SLC7A5 (Large neutral amino acids transporter small subunit 1), Homo sapiens [Q01650] (entries 1 to 242 of 970)

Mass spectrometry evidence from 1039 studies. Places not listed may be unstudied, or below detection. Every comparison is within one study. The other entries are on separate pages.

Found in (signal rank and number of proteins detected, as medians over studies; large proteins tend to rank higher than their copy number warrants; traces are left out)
• H1944 cells | no. 68 of 2700 (1 study)
• H292 cells | no. 60 of 1700 (1 study)
• NCI-H292 cells | no. 100 of 2000 (1 study)
• A375R cells | no. 190 of 5600 (1 study)
• HGEK-16 gingival keratinocytes (Homo sapiens with Aggregatibacter aphrophilus with Aggregatibacter actinomycetemcomitans) | no. 160 of 3300 (1 study)
• PEO1 cells | no. 220 of 6300 (1 study)
• HGEK-16 gingival keratinocytes (Homo sapiens with Aggregatibacter aphrophilus) | no. 170 of 3300 (1 study)
• HGEK-16 gingival keratinocytes (Homo sapiens with Aggregatibacter actinomycetemcomitans) | no. 170 of 3300 (1 study)
• HGEK-16 gingival keratinocytes | no. 170 of 3100 (1 study)
• MNT-1 cells | no. 240 of 5800 (2 studies, 140 to 340)
• CuFi-5 cells | no. 190 of 3700 (1 study)
• H4 neuroglioma cells | no. 190 of 3500 (1 study)
• HSC-6 cells | no. 200 of 3200 (1 study)
• HMC3 cells | no. 310 of 8100 (2 studies, 210 to 410)
• QH cells | no. 230 of 3500 (1 study)
• SCC61 cells | no. 240 of 3300 (1 study)
• KM12C cells | no. 350 of 6800 (1 study)
• A549-ACE2 cells (Homo sapiens with Severe acute respiratory syndrome-related coronavirus) | no. 320 of 5700 (1 study)
• JSQ-3 cells | no. 240 of 3300 (1 study)
• A549 cells (Homo sapiens with Influenza B virus) | no. 320 of 5300 (1 study)
• SCC-25 cells | no. 250 of 3300 (1 study)
• RCC4 cells | no. 350 of 6300 (1 study)
• HPDE cells | no. 230 of 2500 (1 study)
• 1411H cells | no. 210 of 2100 (1 study)
• SQ20B cells | no. 270 of 3200 (1 study)
• KM12SM cells | no. 390 of 6700 (1 study)
• SK-MEL-239 cells | no. 330 of 4700 (1 study)
• keratinocytes | no. 320 of 4000 (5 studies, 190 to 1700)
• A431 cells | no. 400 of 6200 (4 studies, 240 to 480)
• N/TERT-1 keratinocytes | no. 430 of 6900 (1 study)
• intracellular in epithelial cells (Pseudomonas aeruginosa with Homo sapiens) | no. 340 of 4200 (1 study)
• induced hepatocytes | no. 430 of 5900 (1 study)
• SCC13 cells | no. 370 of 4400 (1 study)
• BT12 cells | no. 270 of 2400 (1 study)
• BLM cells | no. 520 of 7700 (1 study)
• PSN1 cells | no. 560 of 8900 (1 study)
• prostate cancer cells | no. 560 of 8400 (2 studies, 200 to 920)
• UPMD2 cells | no. 350 of 3200 (1 study)
• HMy2.C1R cells | no. 550 of 7700 (1 study)
• MelJuSo cells | no. 440 of 5000 (2 studies, 380 to 510)
• KYSE-270 cells | no. 570 of 8300 (1 study)
• BT40 cells | no. 440 of 4600 (1 study)
• pancreatic cancer cells | no. 510 of 6300 (3 studies, 300 to 910)
• ACH-3P cells | no. 350 of 2600 (1 study)
• SK-MEL-2 cells | no. 560 of 6600 (1 study)
• differentiated neural progenitor cells | no. 580 of 5900 (1 study)
• LN-18 cells | no. 370 of 2300 (1 study)
• hepatic progenitor cells | no. 460 of 3400 (1 study)
• SK-OV-3 cells | no. 520 of 4400 (4 studies, 220 to 700)
• VM-Cub-1 cells | no. 390 of 2400 (1 study)
• CD4+ CAR-T cells | no. 570 of 5100 (1 study)
• RERF-LC-KJ cells | no. 460 of 3300 (1 study)
• A549 cells (Homo sapiens with Influenza A virus) | no. 680 of 7100 (4 studies, 520 to 1000)
• LS174T cells | no. 560 of 4700 (2 studies, 170 to 940)
• A549 cells | no. 670 of 6200 (32 studies, middle half 330 to 930)
• BE(2)-C cells | no. 630 of 5400 (2 studies, 460 to 810)
• ChiPS4 cells | no. 530 of 3900 (1 study)
• MCF7-TR cells | no. 310 of 1300 (1 study)
• LM3 cells | no. 630 of 5300 (1 study)
• BxPC-3 cells | no. 500 of 3300 (3 studies, 500 to 630)
• cultured breast cell line | no. 740 of 6900 (1 study)
• cultured cancer cells | no. 810 of 8300 (1 study)
• NCI-H23 cells | no. 660 of 5400 (2 studies, 510 to 810)
• MCF10A cells | no. 520 of 3400 (11 studies, middle half 330 to 690)
• LPS141 cells | no. 740 of 6600 (1 study)
• myoblasts (Homo sapiens with Zika virus) | no. 520 of 3300 (1 study)
• HEL cells | no. 680 of 5500 (1 study)
• OVCAR-3 cells | no. 790 of 7300 (3 studies, 160 to 1100)
• AC16 cells | no. 750 of 6500 (2 studies, 740 to 750)
• HBLAK cells | no. 460 of 2400 (1 study)
• RMG-1 cells | no. 470 of 2500 (1 study)
• trophectoderm-like cells | no. 870 of 8600 (1 study)
• hepatocyte-like cells | no. 540 of 3300 (1 study)
• NCI-H1975 cells | no. 710 of 5500 (2 studies, 320 to 1100)
• A549 cells (Homo sapiens with Human adenovirus C serotype 5) | no. 720 of 5600 (1 study)
• SiHa cells (Homo sapiens with Human papillomavirus type 16) | no. 600 of 3900 (1 study)
• head and neck squamous cell carcinoma tumor | no. 920 of 9200 (1 study)
• Hs 766T cells | no. 510 of 2700 (1 study)
• SNU-C5 cells (Homo sapiens with Escherichia coli) | no. 930 of 9100 (1 study)
• Huh7 xenograft tumor (Homo sapiens with Mus musculus) | no. 650 of 4400 (1 study)
• patient-derived tumoroids | no. 810 of 6600 (1 study)
• NBL-S cells | no. 620 of 3900 (1 study)
• OKF6/TERT1 cells | no. 650 of 4100 (1 study)
• CD8+ T cells | no. 470 of 2100 (2 studies, 290 to 640)
• SUIT-2 cells | no. 510 of 2500 (1 study)
• EGI-1 cells | no. 780 of 5800 (1 study)
• A375 cells | no. 770 of 5600 (14 studies, middle half 420 to 1500)
• OE19 cells | no. 590 of 3200 (1 study)
• SNU-C5 cells | no. 930 of 8000 (1 study)
• CD8+ CAR-T cells | no. 840 of 6400 (1 study)
• Hs 578T cells | no. 810 of 5800 (1 study)
• OV231 cells | no. 900 of 7200 (1 study)
• MCF-7 cells | no. 700 of 4200 (31 studies, middle half 250 to 1600)
• Caki-1 cells | no. 380 of 1200 (1 study)
• 92-1 cells | no. 600 of 2900 (1 study)
• CaOV3 cells | no. 780 of 5000 (1 study)
• SK-MEL-147 cells | no. 990 of 8000 (1 study)
• HCT-15 cells | no. 860 of 5900 (2 studies, 410 to 1300)
• SW48 cells | no. 650 of 3400 (1 study)
• OCI-AML3 cells | no. 740 of 4300 (3 studies, 370 to 3100)
• SKOV3-IP1 cells | no. 910 of 6300 (1 study)
• A549 cells (Homo sapiens with Simian adenovirus Y25 with Severe acute respiratory syndrome coronavirus 2) | no. 910 of 6400 (1 study)
• UPMM3 cells | no. 650 of 3200 (1 study)
• SW620 cells | no. 930 of 6500 (5 studies, 760 to 2500)
• A549-ACE2 cells (Homo sapiens with Severe acute respiratory syndrome coronavirus 2) | no. 880 of 5700 (3 studies, 360 to 1600)
• HBEC3-KT cells | no. 800 of 4600 (1 study)
• hCMEC/D3 cells | no. 870 of 5500 (2 studies, 640 to 1100)
• AGS cells | no. 860 of 5300 (3 studies, 730 to 1100)
• PNT1A cells | no. 870 of 5300 (1 study)
• N/TERT keratinocytes | no. 820 of 4700 (1 study)
• H1975 cells | no. 660 of 3000 (1 study)
• SUIT-2.028 cells | no. 500 of 1700 (1 study)
• HUVEC-CS cells | no. 940 of 5900 (1 study)
• OE33 cells | no. 840 of 4600 (2 studies, 820 to 850)
• SU.86.86 cells | no. 1100 of 7900 (1 study)
• HT-29 cells | no. 1100 of 7500 (5 studies, 460 to 1500)
• iPSC-derived cortical neurons | no. 850 of 4600 (1 study)
• 22Rv1 cells | no. 910 of 5100 (8 studies, middle half 770 to 1100)
• QBI-293 cells | no. 1100 of 7000 (1 study)
• embryo | no. 440 of 1200 (1 study)
• LN-229 cells | no. 690 of 2900 (1 study)
• A549-ACE2 cells | no. 970 of 5700 (3 studies, 340 to 1600)
• olfactory bulb | no. 750 of 3300 (1 study)
• HepG2 cells | no. 1000 of 6000 (20 studies, middle half 500 to 1200)
• intrahepatic cholangiocarcinoma cell lines | no. 680 of 2700 (1 study)
• A673 cells | no. 1000 of 5900 (2 studies, 900 to 1200)
• OPM-2 cells | no. 1300 of 8100 (1 study)
• Calu-3 cells | no. 1200 of 7400 (2 studies, 700 to 1700)
• A2780 cells | no. 1200 of 7300 (3 studies, 1100 to 1200)
• iPSC-derived cardiomyocyte differentiation culture | no. 920 of 4400 (1 study)
• LS180 cells | no. 1500 of 11000 (1 study)
• SaOS-2 cells | no. 1000 of 5400 (2 studies, 520 to 1500)
• triple-negative breast cancer cells | no. 670 of 2300 (1 study)
• A549-hACE2 cells (Homo sapiens with Severe acute respiratory syndrome coronavirus 2) | no. 1200 of 6700 (1 study)
• NCI-H2030 cells | no. 1100 of 5600 (2 studies, 800 to 1400)
• OMM2.3 cells | no. 840 of 3300 (1 study)
• CHME3 cells | no. 900 of 3800 (1 study)
• A549-hACE2 cells | no. 1200 of 6700 (1 study)
• LUHMES cells | no. 1000 of 4700 (2 studies, 830 to 1200)
• NCI-H838 cells | no. 830 of 3100 (1 study)
• iPSC-derived neurons | no. 1200 of 6900 (5 studies, 910 to 1900)
• SW480 and SW620 cells | no. 900 of 3700 (1 study)
• UPMM2 cells | no. 820 of 3000 (1 study)
• SW480 cells | no. 1200 of 6700 (8 studies, middle half 620 to 1700)
• pluripotent stem cells | no. 1100 of 5600 (1 study)
• H1688 cells | no. 700 of 2200 (1 study)
• iPSC-derived endothelial cells | no. 1200 of 6700 (1 study)
• iPSC-derived retinal pigment epithelium | no. 1300 of 7600 (1 study)
• MOLM-13 cells | no. 1200 of 5800 (3 studies, 1100 to 2500)
• T47D cells | no. 1100 of 5600 (5 studies, 480 to 3200)
• induced pluripotent stem cells | no. 1300 of 7000 (18 studies, middle half 890 to 2100)
• Ishikawa cells | no. 1100 of 5400 (2 studies, 110 to 2200)
• KMS-34 cells | no. 1100 of 4700 (1 study)
• HEK293A cells | no. 1000 of 4400 (1 study)
• Mast97 cells | no. 1500 of 8700 (1 study)
• ABC-1 cells | no. 900 of 3300 (1 study)
• BPH1 cells | no. 620 of 1600 (1 study)
• Jurkat cells | no. 1300 of 6500 (13 studies, middle half 760 to 1900)
• SNU-387 cells | no. 1300 of 6300 (2 studies, 640 to 1900)
• Huh7 cells | no. 1300 of 7000 (12 studies, middle half 940 to 2300)
• NT2 cells | no. 1300 of 6100 (2 studies, 1200 to 1300)
• PC-3 cells | no. 1300 of 6600 (8 studies, middle half 810 to 2100)
• H1299 cells | no. 1400 of 7500 (2 studies, 740 to 2100)
• U2OS cells | no. 1200 of 5400 (17 studies, middle half 970 to 1600)
• HaCaT cells | no. 920 of 3200 (8 studies, middle half 660 to 1200)
• HT-1080 cells | no. 1200 of 5000 (5 studies, 480 to 2600)
• ERα-CALUX cells | no. 1100 of 4700 (1 study)
• MKL-1 cells (Homo sapiens with Merkel cell polyomavirus) | no. 1000 of 3900 (1 study)
• LP-1 cells | no. 1500 of 8100 (1 study)
• colorectal cancer organoids | no. 1300 of 6200 (3 studies, 960 to 3100)
• Ramos cells | no. 1200 of 5500 (4 studies, 420 to 2300)
• JHOC-5 cells | no. 1400 of 6900 (2 studies, 270 to 2500)
• perirhinal cortex | no. 1200 of 4900 (1 study)
• OECM-1 cells | no. 1400 of 6700 (1 study)
• SeAx cells | no. 1000 of 3500 (1 study)
• imBMEP-A cells | no. 1000 of 3500 (1 study)
• mesenchymal stem cells | no. 980 of 3300 (3 studies, 520 to 3800)
• OMM2.5 cells | no. 990 of 3400 (1 study)
• T cells | no. 1100 of 4200 (6 studies, 460 to 2100)
• HCT116 cells | no. 1300 of 5600 (30 studies, middle half 1000 to 1500)
• RPMI-8226 cells | no. 1400 of 6200 (2 studies, 1200 to 1500)
• HAP1 cells | no. 1500 of 7100 (11 studies, middle half 810 to 1700)
• A549 cells (Homo sapiens with Severe acute respiratory syndrome coronavirus 2) | no. 1100 of 4100 (4 studies, 370 to 2100)
• PC-3 and PC-3M cells | no. 890 of 2600 (1 study)
• jejunal enteroids | no. 1400 of 6700 (1 study)
• DU145 cells | no. 1400 of 6200 (2 studies, 1200 to 1500)
• blastocyst | no. 1300 of 5800 (1 study)
• SW1990 cells | no. 1500 of 7000 (1 study)
• A431/CCKBR cells | no. 1000 of 3500 (1 study)
• OCI-AML2 cells | no. 1300 of 5200 (2 studies, 540 to 2000)
• DLD-1 cells | no. 1200 of 4200 (8 studies, middle half 970 to 1400)
• H441 cells | no. 1600 of 7600 (3 studies, 700 to 1600)
• T24 cells | no. 1200 of 4400 (4 studies, 480 to 2300)
• temporal cortex | no. 1300 of 4800 (2 studies, 1100 to 1400)
• pancreatic stellate cells | no. 1200 of 4200 (1 study)
• astrocytes | no. 1100 of 4000 (3 studies, 800 to 1500)
• pancreatic β-like cell spheroids | no. 890 of 2400 (1 study)
• myotubes | no. 930 of 2500 (3 studies, 680 to 1400)
• placenta barrier model | no. 1600 of 7000 (1 study)
• myoblasts | no. 960 of 2700 (2 studies, 640 to 1300)
• HCC38 cells | no. 580 of 960 (1 study)
• NB4 cells | no. 1400 of 6000 (1 study)
• substantia nigra | no. 1300 of 5000 (2 studies, 1300 to 1400)
• U937 cells | no. 1400 of 5400 (6 studies, 500 to 1900)
• brainstem | no. 1200 of 4000 (1 study)
• HepAD38 cells | no. 1300 of 4400 (1 study)
• NIH:OVCAR-3 cells | no. 1300 of 4900 (1 study)
• HEK293T cells (Homo sapiens with Human immunodeficiency virus 2) | no. 540 of 820 (1 study)
• WM-266-4 cells | no. 940 of 2500 (1 study)
• SK-MEL-28 cells | no. 1600 of 7000 (2 studies, 1300 to 1900)
• MV4-11 cells | no. 1500 of 6300 (6 studies, 270 to 2500)
• hTERT RPE-1 cells | no. 1600 of 7100 (3 studies, 430 to 3700)
• entorhinal cortex | no. 1300 of 4800 (1 study)
• MAST109 cells | no. 1800 of 8700 (1 study)
• Ewing sarcoma cells | no. 1600 of 7300 (1 study)
• MUTZ-3 cells | no. 1200 of 4200 (1 study)
• cerebral cortex | no. 1400 of 5500 (5 studies, 900 to 3200)
• UMRC-2 cells | no. 950 of 2400 (1 study)
• amniotic fluid cells | no. 1000 of 2700 (1 study)
• SK-HEP-1 cells | no. 1200 of 3600 (1 study)
• NCI-H1650 cells | no. 1100 of 3300 (1 study)
• BeWo b30 cells | no. 1200 of 4000 (1 study)
• KCNR cells | no. 1800 of 8700 (1 study)
• SW1463 cells | no. 1800 of 8600 (1 study)
• C-28/I2 cells | no. 1200 of 3800 (1 study)
• bone marrow plasma cells | no. 1000 of 2800 (1 study)
• CHP-212 cells | no. 860 of 1900 (1 study)
• iris | no. 1000 of 2800 (1 study)
• SK-BR-3 cells | no. 1500 of 5600 (3 studies, 1300 to 3400)
• hTERT-BJ-5ta fibroblasts | no. 950 of 2300 (1 study)
• 451Lu cells | no. 1200 of 4000 (1 study)
• CA1 region of hippocampus | no. 1400 of 5300 (1 study)
• bladder cancer cell lines | no. 1400 of 4900 (1 study)
• WM239A cells | no. 1700 of 7200 (1 study)
• H460 cells | no. 1400 of 4800 (2 studies, 510 to 2300)
• 3D bone model | no. 1200 of 3300 (1 study)
• maternal-fetal contact region | no. 700 of 1200 (1 study)
• NB1 cells | no. 1800 of 8300 (2 studies, 1200 to 2500)
• Capan-2 cells | no. 1200 of 3700 (2 studies, 1100 to 1400)
• HD-MB03 cells | no. 1300 of 4300 (2 studies, 620 to 2000)
• limbal epithelial stem cells | no. 1300 of 4100 (1 study)
• H226 cells | no. 1200 of 3100 (1 study)